== Metabolites identified in cell pellets of Chlorogloeopsis fritschii PCC 6912 from shaking-flask culture ==

Chlorogloeopsis fritschii is a heterocyst-forming cyanobacterium that grows in branched filaments and cell clusters. Flask-grown cells were pelleted by centrifugation and extracted with 80% methanol. Untargeted LC-MS/MS was then run, and compounds were named by library matching of their fragment spectra.

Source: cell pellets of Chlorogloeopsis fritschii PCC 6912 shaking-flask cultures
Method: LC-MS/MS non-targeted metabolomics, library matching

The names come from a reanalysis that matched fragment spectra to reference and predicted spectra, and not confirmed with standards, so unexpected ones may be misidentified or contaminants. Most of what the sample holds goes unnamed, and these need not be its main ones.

Arginine
Biopterin
Dihydroactinidiolide
Dihydrobiopterin
Ergothioneine
gamma-Glutamylmethionine
Lumichrome
N6-Succinyladenosine

Biopterin and dihydrobiopterin are both listed, which fits the pteridine metabolism that is well developed in cyanobacteria. Lumichrome forms when riboflavin breaks down. Dihydroactinidiolide is a volatile product of carotenoid degradation.